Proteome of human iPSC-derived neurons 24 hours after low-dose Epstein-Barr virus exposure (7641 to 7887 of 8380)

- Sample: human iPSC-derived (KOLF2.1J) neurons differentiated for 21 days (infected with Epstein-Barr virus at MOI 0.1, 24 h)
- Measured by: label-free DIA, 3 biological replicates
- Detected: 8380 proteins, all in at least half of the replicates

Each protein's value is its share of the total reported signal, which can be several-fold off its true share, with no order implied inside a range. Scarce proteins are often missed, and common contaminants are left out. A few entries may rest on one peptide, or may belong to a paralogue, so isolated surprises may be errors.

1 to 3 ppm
Gene	Name	Organism
ABCC10	ATP-binding cassette sub-family C member 10	Homo sapiens
ABHD2	Monoacylglycerol lipase ABHD2	Homo sapiens
ABRAXAS1	BRCA1-A complex subunit Abraxas 1	Homo sapiens
AKAP5	A-kinase anchor protein 5	Homo sapiens
ALG14	UDP-N-acetylglucosamine transferase subunit ALG14	Homo sapiens
AMPD3	AMP deaminase 3	Homo sapiens
ANKRD11	Ankyrin repeat domain-containing protein 11	Homo sapiens
ANKRD34A	Ankyrin repeat domain-containing protein 34A	Homo sapiens
ANTKMT	Adenine nucleotide translocase lysine N-methyltransferase	Homo sapiens
ANXA4	Annexin A4	Homo sapiens
ARHGEF25	Rho guanine nucleotide exchange factor 25	Homo sapiens
ARHGEF9	Rho guanine nucleotide exchange factor 9	Homo sapiens
ATF6B	Cyclic AMP-dependent transcription factor ATF-6 beta	Homo sapiens
ATP13A3	Polyamine-transporting ATPase 13A3	Homo sapiens
ATP5MC2/ATP5MC1/ATP5MC3	ATP synthase F(0) complex subunit C2, mitochondrial	Homo sapiens
ATXN7L2	Ataxin-7-like protein 2	Homo sapiens
AURKC/AURKB	Aurora kinase C	Homo sapiens
B4GALT1	Beta-1,4-galactosyltransferase 1	Homo sapiens
BANP	Protein BANP	Homo sapiens
BLOC1S2	Biogenesis of lysosome-related organelles complex 1 subunit 2	Homo sapiens
BRINP2	BMP/retinoic acid-inducible neural-specific protein 2	Homo sapiens
BUD23	18S rRNA (guanine-N(7))-methyltransferase	Homo sapiens
C1orf50	Uncharacterized protein C1orf50	Homo sapiens
C1QL4	Complement C1q-like protein 4	Homo sapiens
CAPG	Macrophage-capping protein	Homo sapiens
CASC3	Protein CASC3	Homo sapiens
CCDC82	Coiled-coil domain-containing protein 82	Homo sapiens
CCNC	Cyclin-C	Homo sapiens
CDAN1	Codanin-1	Homo sapiens
CDKL5	Cyclin-dependent kinase-like 5	Homo sapiens
CEP250	Centrosome-associated protein CEP250	Homo sapiens
CEP44	Centrosomal protein of 44 kDa	Homo sapiens
CEP76	Centrosomal protein of 76 kDa	Homo sapiens
CEP78	Centrosomal protein of 78 kDa	Homo sapiens
CERS5	Ceramide synthase 5	Homo sapiens
CLMN	Calmin	Homo sapiens
CNTN6	Contactin-6	Homo sapiens
COL4A2	Collagen alpha-2(IV) chain	Homo sapiens
COQ7	NADPH-dependent 3-demethoxyubiquinone 3-hydroxylase, mitochondrial	Homo sapiens
CRLS1	Cardiolipin synthase (CMP-forming)	Homo sapiens
CRTC3	CREB-regulated transcription coactivator 3	Homo sapiens
CT45A7/CT45A5/CT45A3/…	Cancer/testis antigen family 45 member A7	Homo sapiens
CXCR4	C-X-C chemokine receptor type 4	Homo sapiens
DCAF10	DDB1- and CUL4-associated factor 10	Homo sapiens
DHDDS	Dehydrodolichyl diphosphate synthase complex subunit DHDDS	Homo sapiens
DIPK1A	Divergent protein kinase domain 1A	Homo sapiens
DMAC2	Distal membrane-arm assembly complex protein 2	Homo sapiens
DNAJA4	DnaJ homolog subfamily A member 4	Homo sapiens
DNAJB7	DnaJ homolog subfamily B member 7	Homo sapiens
DNAJB9	DnaJ homolog subfamily B member 9	Homo sapiens
DNLZ	DNL-type zinc finger protein	Homo sapiens
DOCK9	Dedicator of cytokinesis protein 9	Homo sapiens
DOK4	Docking protein 4	Homo sapiens
DRGX	Dorsal root ganglia homeobox protein	Homo sapiens
DUSP10	Dual specificity protein phosphatase 10	Homo sapiens
DUSP19	Dual specificity protein phosphatase 19	Homo sapiens
DUSP8	Dual specificity protein phosphatase 8	Homo sapiens
DYRK2	Dual specificity tyrosine-phosphorylation-regulated kinase 2	Homo sapiens
EBF4	Transcription factor COE4	Homo sapiens
EMB	Embigin	Homo sapiens
EOGT	EGF domain-specific O-linked N-acetylglucosamine transferase	Homo sapiens
EPCAM	Epithelial cell adhesion molecule	Homo sapiens
ERI1	3'-5' exoribonuclease 1	Homo sapiens
FAM110A	Protein FAM110A	Homo sapiens
FAM20C	Extracellular serine/threonine protein kinase FAM20C	Homo sapiens
FAM241A	Uncharacterized protein FAM241A	Homo sapiens
FAM3A	Protein FAM3A	Homo sapiens
FBXO28	F-box only protein 28	Homo sapiens
FGF18	Fibroblast growth factor 18	Homo sapiens
FPGS	Folylpolyglutamate synthase, mitochondrial	Homo sapiens
FZD1	Frizzled-1	Homo sapiens
GAB1	GRB2-associated-binding protein 1	Homo sapiens
GALNT9	Polypeptide N-acetylgalactosaminyltransferase 9	Homo sapiens
GOLM1	Golgi membrane protein 1	Homo sapiens
GORAB	RAB6-interacting golgin	Homo sapiens
GPATCH4	G patch domain-containing protein 4	Homo sapiens
GPLD1	Phosphatidylinositol-glycan-specific phospholipase D	Homo sapiens
GPR158	Metabotropic glycine receptor	Homo sapiens
GULP1	PTB domain-containing engulfment adapter protein 1	Homo sapiens
H2AX	Histone H2AX	Homo sapiens
HAPSTR1	HUWE1-associated protein modifying stress responses 1	Homo sapiens
HAUS4	HAUS augmin-like complex subunit 4	Homo sapiens
HAUS7	HAUS augmin-like complex subunit 7	Homo sapiens
HERPUD1	Homocysteine-responsive endoplasmic reticulum-resident ubiquitin-like domain member 1 protein	Homo sapiens
HSD3B7	3 beta-hydroxysteroid dehydrogenase type 7	Homo sapiens
HSPBAP1	HSPB1-associated protein 1	Homo sapiens
ICP4	Major viral transcription factor ICP4	Human herpesvirus 1
IFI16	Gamma-interferon-inducible protein 16	Homo sapiens
IFT88	Intraflagellar transport protein 88 homolog	Homo sapiens
IKZF4	Zinc finger protein Eos	Homo sapiens
IL1RAPL1	Interleukin-1 receptor accessory protein-like 1	Homo sapiens
IMMP1L	Mitochondrial inner membrane protease subunit 1	Homo sapiens
ING3	Inhibitor of growth protein 3	Homo sapiens
INPP5B	Type II inositol 1,4,5-trisphosphate 5-phosphatase	Homo sapiens
IQGAP3	Ras GTPase-activating-like protein IQGAP3	Homo sapiens
ISL2	Insulin gene enhancer protein ISL-2	Homo sapiens
ITGA1	Integrin alpha-1	Homo sapiens
ITGB8	Integrin beta-8	Homo sapiens
ITPR1	Inositol 1,4,5-trisphosphate-gated calcium channel ITPR1	Homo sapiens
JPH1	Junctophilin-1	Homo sapiens
KCNIP4	Kv channel-interacting protein 4	Homo sapiens
KCNK10	Potassium channel subfamily K member 10	Homo sapiens
KCTD13	BTB/POZ domain-containing adapter for CUL3-mediated RhoA degradation protein 1	Homo sapiens
KIAA1958	Uncharacterized protein KIAA1958	Homo sapiens
KLF13	Krueppel-like factor 13	Homo sapiens
KLHL35	Kelch-like protein 35	Homo sapiens
L3MBTL2	Lethal(3)malignant brain tumor-like protein 2	Homo sapiens
LACC1	Purine nucleoside phosphorylase LACC1	Homo sapiens
LENG9	Leukocyte receptor cluster member 9	Homo sapiens
LGALS1	Galectin-1	Homo sapiens
LIN54	Protein lin-54 homolog	Homo sapiens
LPIN2	Phosphatidate phosphatase LPIN2	Homo sapiens
LRRC42	Leucine-rich repeat-containing protein 42	Homo sapiens
LRRC8B	Volume-regulated anion channel subunit LRRC8B	Homo sapiens
MBD4	Methyl-CpG-binding domain protein 4	Homo sapiens
MBLAC1	Metallo-beta-lactamase domain-containing protein 1	Homo sapiens
MED11	Mediator of RNA polymerase II transcription subunit 11	Homo sapiens
MED13L	Mediator of RNA polymerase II transcription subunit 13-like	Homo sapiens
MED4	Mediator of RNA polymerase II transcription subunit 4	Homo sapiens
MFSD14A	Hippocampus abundant transcript 1 protein	Homo sapiens
MGA	MAX gene-associated protein	Homo sapiens
MLLT3	Protein AF-9	Homo sapiens
MMP11	Stromelysin-3	Homo sapiens
MRM2	rRNA methyltransferase 2, mitochondrial	Homo sapiens
MTERF1	Transcription termination factor 1, mitochondrial	Homo sapiens
MTG2	Mitochondrial ribosome-associated GTPase 2	Homo sapiens
MTRR	Methionine synthase reductase	Homo sapiens
MYO10	Unconventional myosin-X	Homo sapiens
MYO1G	Unconventional myosin-Ig	Homo sapiens
NAA38	N-alpha-acetyltransferase 38, NatC auxiliary subunit	Homo sapiens
NAF1	H/ACA ribonucleoprotein complex non-core subunit NAF1	Homo sapiens
NAP1L2	Nucleosome assembly protein 1-like 2	Homo sapiens
NBEAL1	Neurobeachin-like protein 1	Homo sapiens
NCOA1	Nuclear receptor coactivator 1	Homo sapiens
NCOR2	Nuclear receptor corepressor 2	Homo sapiens
NDFIP2	NEDD4 family-interacting protein 2	Homo sapiens
NDST2	Bifunctional heparan sulfate N-deacetylase/N-sulfotransferase 2	Homo sapiens
NHERF1	Na(+)/H(+) exchange regulatory cofactor NHE-RF1	Homo sapiens
NLRC3	NLR family CARD domain-containing protein 3	Homo sapiens
NPRL2	GATOR1 complex protein NPRL2	Homo sapiens
NPTXR	Neuronal pentraxin receptor	Homo sapiens
NSD1	Histone-lysine N-methyltransferase, H3 lysine-36 specific	Homo sapiens
NUP42	Nucleoporin NUP42	Homo sapiens
PAAT	ATPase PAAT	Homo sapiens
PARP4	Protein mono-ADP-ribosyltransferase PARP4	Homo sapiens
PDP2	[Pyruvate dehydrogenase [acetyl-transferring]]-phosphatase 2, mitochondrial	Homo sapiens
PDZK1	Na(+)/H(+) exchange regulatory cofactor NHE-RF3	Homo sapiens
PEX26	Peroxisome assembly protein 26	Homo sapiens
PHLPP2	PH domain leucine-rich repeat-containing protein phosphatase 2	Homo sapiens
PLEK	Pleckstrin	Homo sapiens
PLOD2	Procollagen-lysine,2-oxoglutarate 5-dioxygenase 2	Homo sapiens
PLPPR5	Phospholipid phosphatase-related protein type 5	Homo sapiens
PLTP	Phospholipid transfer protein	Homo sapiens
POGLUT3	Protein O-glucosyltransferase 3	Homo sapiens
POU3F1	POU domain, class 3, transcription factor 1	Homo sapiens
PPCDC	Phosphopantothenoylcysteine decarboxylase	Homo sapiens
PPP1R16B	Protein phosphatase 1 regulatory inhibitor subunit 16B	Homo sapiens
PPP2R3C	Serine/threonine-protein phosphatase 2A regulatory subunit B'' subunit gamma	Homo sapiens
PRADC1	Protease-associated domain-containing protein 1	Homo sapiens
PREX2	Phosphatidylinositol 3,4,5-trisphosphate-dependent Rac exchanger 2 protein	Homo sapiens
PROSER1	Proline and serine-rich protein 1	Homo sapiens
PRR14L	Protein PRR14L	Homo sapiens
PRTG	Protogenin	Homo sapiens
PTPRZ1	Receptor-type tyrosine-protein phosphatase zeta	Homo sapiens
QSER1	Glutamine and serine-rich protein 1	Homo sapiens
RAB11FIP1	Rab11 family-interacting protein 1	Homo sapiens
REXO1	RNA exonuclease 1 homolog	Homo sapiens
RLF	Zinc finger protein Rlf	Homo sapiens
RLIM	E3 ubiquitin-protein ligase RLIM	Homo sapiens
RNPC3	RNA-binding region-containing protein 3	Homo sapiens
ROR2	Tyrosine-protein kinase transmembrane receptor ROR2	Homo sapiens
SALL3/SALL1	Sal-like protein 3	Homo sapiens
SC5D	Lathosterol oxidase	Homo sapiens
SCAF11	Protein SCAF11	Homo sapiens
SCARB1	Scavenger receptor class B member 1	Homo sapiens
SECISBP2	Selenocysteine insertion sequence-binding protein 2	Homo sapiens
SEMA5B	Semaphorin-5B	Homo sapiens
SESN3	Sestrin-3	Homo sapiens
SETX	Probable helicase senataxin	Homo sapiens
SFRP2	Secreted frizzled-related protein 2	Homo sapiens
SHROOM1	Protein Shroom1	Homo sapiens
SKIDA1	SKI/DACH domain-containing protein 1	Homo sapiens
SLC24A2	Sodium/potassium/calcium exchanger 2	Homo sapiens
SLC25A35	Solute carrier family 25 member 35	Homo sapiens
SLC26A2	Sulfate transporter	Homo sapiens
SLC38A10	Solute carrier family 38 member 10	Homo sapiens
SLC49A4	Solute carrier family 49 member 4	Homo sapiens
SLC4A2	Anion exchange protein 2	Homo sapiens
SNAPIN	SNARE-associated protein Snapin	Homo sapiens
SORL1	Sortilin-related receptor	Homo sapiens
SPART	Spartin	Homo sapiens
SPIN3	Spindlin-3	Homo sapiens
SRPX	Sushi repeat-containing protein SRPX	Homo sapiens
SS18L1	Calcium-responsive transactivator	Homo sapiens
ST3GAL2	CMP-N-acetylneuraminate-beta-galactosamide-alpha-2,3-sialyltransferase 2	Homo sapiens
ST8SIA4	CMP-N-acetylneuraminate-poly-alpha-2,8-sialyltransferase	Homo sapiens
SZT2	KICSTOR complex protein SZT2	Homo sapiens
TAPBP	Tapasin	Homo sapiens
TBC1D12	TBC1 domain family member 12	Homo sapiens
TBC1D3I/TBC1D3K/TBC1D3F/…	TBC1 domain family member 3I	Homo sapiens
TBX3	T-box transcription factor TBX3	Homo sapiens
TCTN3	Tectonic-3	Homo sapiens
TDRP	Testis development-related protein	Homo sapiens
TERF1	Telomeric repeat-binding factor 1	Homo sapiens
TESK1	Dual specificity testis-specific protein kinase 1	Homo sapiens
TET3	Methylcytosine dioxygenase TET3	Homo sapiens
TLCD1	TLC domain-containing protein 1	Homo sapiens
TMF1	TATA element modulatory factor	Homo sapiens
TRAF5	TNF receptor-associated factor 5	Homo sapiens
TRAF7	E3 ubiquitin-protein ligase TRAF7	Homo sapiens
TRIM37	E3 ubiquitin-protein ligase TRIM37	Homo sapiens
TRO	Trophinin	Homo sapiens
TSPAN15	Tetraspanin-15	Homo sapiens
TSPAN5	Tetraspanin-5	Homo sapiens
TSTD2	Thiosulfate sulfurtransferase/rhodanese-like domain-containing protein 2	Homo sapiens
TTC39A	Tetratricopeptide repeat protein 39A	Homo sapiens
TTC8	Tetratricopeptide repeat protein 8	Homo sapiens
TTK	Dual specificity protein kinase TTK	Homo sapiens
TYRO3	Tyrosine-protein kinase receptor TYRO3	Homo sapiens
UBN1	Ubinuclein-1	Homo sapiens
UNC80	Protein unc-80 homolog	Homo sapiens
USF1	Upstream stimulatory factor 1	Homo sapiens
USP28	Ubiquitin carboxyl-terminal hydrolase 28	Homo sapiens
VRK3	Serine/threonine-protein kinase VRK3	Homo sapiens
WFIKKN1	WAP, Kazal, immunoglobulin, Kunitz and NTR domain-containing protein 1	Homo sapiens
XPA	DNA repair protein complementing XP-A cells	Homo sapiens
YJU2B	Probable splicing factor YJU2B	Homo sapiens
ZBTB1	Zinc finger and BTB domain-containing protein 1	Homo sapiens
ZBTB14	Zinc finger and BTB domain-containing protein 14	Homo sapiens
ZBTB21	Zinc finger and BTB domain-containing protein 21	Homo sapiens
ZBTB47/ZNF652	Zinc finger and BTB domain-containing protein 47	Homo sapiens
ZCCHC12	Zinc finger CCHC domain-containing protein 12	Homo sapiens
ZDHHC20	Palmitoyltransferase ZDHHC20	Homo sapiens
ZDHHC7	Palmitoyltransferase ZDHHC7	Homo sapiens
ZEB2	Zinc finger E-box-binding homeobox 2	Homo sapiens
ZFAND5	AN1-type zinc finger protein 5	Homo sapiens
ZFP64	Zinc finger protein 64	Homo sapiens
ZIC4/ZIC3/ZIC5/…	Zinc finger protein ZIC 4	Homo sapiens
ZNF250	Zinc finger protein 250	Homo sapiens
ZNF460	Zinc finger protein 460	Homo sapiens
ZNF589	Zinc finger protein 589	Homo sapiens
ZNF668	Zinc finger protein 668	Homo sapiens
ZNF808	Zinc finger protein 808	Homo sapiens
ZNF865	Zinc finger protein 865	Homo sapiens
ZSCAN18	Zinc finger and SCAN domain-containing protein 18	Homo sapiens
ZSWIM9	Uncharacterized protein ZSWIM9	Homo sapiens
ZZZ3	ZZ-type zinc finger-containing protein 3	Homo sapiens